## Chlamydomonas reinhardtii PsbP C-terminal domain-containing protein (CHLRE_12g509050v5)

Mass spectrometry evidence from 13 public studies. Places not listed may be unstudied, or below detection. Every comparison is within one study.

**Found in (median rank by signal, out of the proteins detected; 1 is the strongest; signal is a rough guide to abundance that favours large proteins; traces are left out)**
• cultured cells [rank 380 of 2600 (11 studies, middle half 260 to 460)]

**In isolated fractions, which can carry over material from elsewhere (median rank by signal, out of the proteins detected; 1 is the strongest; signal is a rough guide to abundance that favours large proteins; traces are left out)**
• thylakoids, BN-PAGE gel region [rank 220 of 820 (1 study)]
• cultured cells, thylakoids [rank 440 of 2200 (1 study)]